== Kcnc1, Voltage-gated potassium channel KCNC1, Rattus norvegicus ==

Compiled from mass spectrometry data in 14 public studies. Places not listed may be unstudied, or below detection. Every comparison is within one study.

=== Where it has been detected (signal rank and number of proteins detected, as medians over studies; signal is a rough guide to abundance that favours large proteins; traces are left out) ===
  cerebellum molecular layer — rank 1400 of 5100 (1 study)
  spinal cord — rank 1800 of 5500 (4 studies, 1600 to 3000)
  brain — rank 1800 of 3900 (3 studies, 790 to 2300)
  hippocampus — rank 3200 of 8000 (3 studies, 1700 to 4800)
  cerebellar white matter — rank 2700 of 4900 (1 study)
  frontal cortex — rank 3600 of 5800 (2 studies, 3400 to 3800)

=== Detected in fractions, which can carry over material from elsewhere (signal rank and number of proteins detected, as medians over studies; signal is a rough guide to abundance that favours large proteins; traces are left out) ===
  cortical neurons, cell surface — rank 180 of 830 (1 study)